# Trypanosoma brucei Tb927.5.1090 – threonyl-tRNA synthetase, putative [Tb927.5.1090:mRNA-p1]

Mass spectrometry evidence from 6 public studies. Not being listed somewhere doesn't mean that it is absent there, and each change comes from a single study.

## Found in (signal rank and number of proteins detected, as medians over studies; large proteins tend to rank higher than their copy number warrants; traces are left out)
* cultured cells: rank 270 of 3700 (4 studies, 120 to 450)
* bloodstream form: rank 300 of 3900 (1 study)

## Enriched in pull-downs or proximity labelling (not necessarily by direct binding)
* TbVPS23 pull-down vs untagged control pull-down — anti-GFP pull-downs from cryomilled Trypanosoma brucei cells — 6.7× (n=2)